**paaF – Enoyl-CoA hydratase-isomerase in Pseudomonas putida**

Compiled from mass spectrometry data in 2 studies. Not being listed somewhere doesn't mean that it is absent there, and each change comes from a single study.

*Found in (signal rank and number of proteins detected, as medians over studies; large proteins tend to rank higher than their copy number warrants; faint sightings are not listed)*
cultured cells [no. 1800 of 2600 (1 study)]

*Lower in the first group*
Pseudomonas putida KT2440 cells | 0.5 uM PQQ vs DMSO, start-phase culture | quantified only in DMSO start (n=4)
Pseudomonas putida KT2440 cells | 50 uM PQQ vs DMSO, start-phase culture | quantified only in DMSO start (n=4)